# Vaccinia virus OPG171 Profilin

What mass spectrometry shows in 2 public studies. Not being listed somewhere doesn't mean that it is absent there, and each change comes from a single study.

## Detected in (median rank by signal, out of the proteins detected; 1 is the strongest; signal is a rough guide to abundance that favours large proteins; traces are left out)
HFFF-TERT fibroblasts (Homo sapiens with Vaccinia virus): no. 1900 of 7200 (1 study)

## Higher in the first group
human HFFF-TERT fibroblasts | vaccinia virus 6 h vs 18 h mock | 2.1× (n=3)
human HFFF-TERT fibroblasts | vaccinia virus 8 h vs 18 h mock | 4.6× (n=3)
human HFFF-TERT fibroblasts | vaccinia virus 12 h vs 18 h mock | 15× (n=3)
human HFFF-TERT fibroblasts | vaccinia virus 18 h vs 18 h mock | 43× (n=3)
human HFFF-TERT fibroblasts | C6L-deleted vs wild-type vaccinia virus infection (12 h) | 1.9× (n=3)
human PANC-1 pancreatic carcinoma cells | vvDD-IL15 vaccinia virus infection vs mock | 5× (n=4)
human PANC-1 pancreatic carcinoma cells | vvDD-IL2 vaccinia virus infection vs mock | 4.8× (n=4)

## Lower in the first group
human HFFF-TERT fibroblasts | MG132 (from 2 h after infection) vs no MG132, in vaccinia virus infection at 12 h | 4× (n=3)